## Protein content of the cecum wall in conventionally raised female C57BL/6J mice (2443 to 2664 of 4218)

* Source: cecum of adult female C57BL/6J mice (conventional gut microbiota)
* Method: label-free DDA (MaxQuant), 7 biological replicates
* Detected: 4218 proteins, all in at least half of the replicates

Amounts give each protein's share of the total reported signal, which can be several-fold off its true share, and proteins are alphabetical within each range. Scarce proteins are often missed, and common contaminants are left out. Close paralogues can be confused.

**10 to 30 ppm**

* Abcf2
* Ablim1
* Abraxas2
* Acot11
* Aga
* Agk
* Agpat4
* Aip
* Akap1
* Aldoc
* Alg2
* Ano10
* Ap1g2
* Ap1m1
* Apip
* Appl2
* Arhgef16
* Arih1
* Armc10
* Atg3
* Atg7
* Atp6v1c1
* B3gnt3
* Babam2
* Bckdha
* Bcl2l14
* Bin1
* Brk1
* Capn5
* Cbr4
* Cd34
* Cfb
* Cherp
* Chmp1a
* Chmp5
* Clu
* Cmpk2
* Cnpy3
* Cog1
* Cox20
* Cox7a2l
* Cryzl1
* Ctcf
* Cul5
* Dap
* Ddc
* Ddrgk1
* Ddx42
* Decr2
* Dnajc11
* Dnajc2
* Dpm1
* Eef1e1
* Eefsec
* Elmo1
* Enoph1
* Enpp1
* Enpp3
* Entpd2
* Epb41
* Eps15
* F2
* Faah
* Fah
* Farp2
* Fcho2
* Fip1l1
* Fuca2
* Galns
* Gcat
* Gfm2
* Glipr2
* Gmpr2
* Golim4
* Gopc
* Gsdme
* Gtf2f2
* Gucy2c
* Gyg1
* Gys1
* Hypk
* Ifi211
* Ifi27l2b
* Ifitm3
* Igf2r
* Ik
* Inmt
* Irag1
* Itih1
* Itih2
* Itih4
* Itm2b
* Itpk1
* Kif2a
* Klc1
* Lancl2
* Ldah
* Lhpp
* Lipa
* Ly75
* Mal2
* Map2k3
* Map3k20
* Mapre3
* Marcksl1
* Mcm2
* Mcm7
* Mmgt1
* Mob1a/Mob1b
* Mob4
* Mpdu1
* Mrpl16
* Mrpl19
* Mrpl2
* Mrpl21
* Mrpl24
* Mrpl39
* Mrpl4
* Mrpl40
* Mrpl42
* Mrpl9
* Mrps17
* Mrps22
* Mrps5
* Mthfd1l
* Mtm1
* Naa50
* Ncstn
* Necap2
* Nectin2
* Nln
* Nqo2
* Nr3c1
* Nup155
* Orm1
* Ig heavy chain V region 102 (P01750)
* Ig kappa chain V-VI region NQ5-78.2.6 (P04944)
* Pdcl3
* Pde2a
* Pef1
* Penk
* Pex19
* Pfn2
* Pir
* Pkn2
* Pml
* Pnkp
* Pnliprp2
* Pnpt1
* Poldip3
* Ppme1
* Ppp1cc
* Ppp6r1
* Prpsap2
* Prr15
* Prss30
* Prxl2b
* Psmg1
* Ptgfrn
* Ptrhd1
* Uncharacterized protein FLJ45252 homolog (Q6PIU9)
* Qsox1
* Rab5b
* Rad23a
* Rdh11
* Relch
* Rmdn1
* Rnf114
* Rnmt
* Rock1
* Rpa1
* Samd9l
* Sap18
* Sarg
* Sars2
* Scgn
* Sec11a
* Sec62
* Sephs2
* Serpinf2
* Setd3
* Sgcb
* Sh3gl1
* Slc67a1
* Slc6a14
* Slc9a1
* Smndc1
* Snrpe
* Snx7
* Sod3
* Sptlc1
* Sqstm1
* Srp9
* Srsf4
* Stam2
* Stk38
* Strn3
* Strn4
* Stub1
* Stx4
* Sympk
* Taco1
* Tcaf2
* Tial1
* Tjp3
* Tma7
* Tmem30a
* Tmx2
* Tmx3
* Tollip
* Trim16
* Trim56
* Uba5
* Uba6
* Ubap2
* Usp10
* Vps36
* Vti1b
* Wdsub1
* Zc3h11a
* Zc3h13
* Zmpste24